## metl-18 protein-histidine N-methyltransferase in Caenorhabditis elegans

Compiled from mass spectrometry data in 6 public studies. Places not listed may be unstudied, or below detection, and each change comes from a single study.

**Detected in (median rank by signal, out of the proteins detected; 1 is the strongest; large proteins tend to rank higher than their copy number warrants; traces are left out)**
  whole organism — no. 2400 of 5200 (2 studies, 2100 to 2600)
  whole animal — no. 2900 of 5200 (2 studies, 2800 to 3100)

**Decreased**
  adult day 10 vs adult day 1 [single whole adult Caenorhabditis elegans worms]: 2.8-fold (n=10)
  adult day 5 vs adult day 1 [single whole adult Caenorhabditis elegans worms]: 2.6-fold (n=11)
  added Sip1 vs no added chaperone [insoluble fraction of lysate from non-synchronized hsp-17 deletion Caenorhabditis elegans heated at 37 °C]: quantified only in lysate alone (n=4)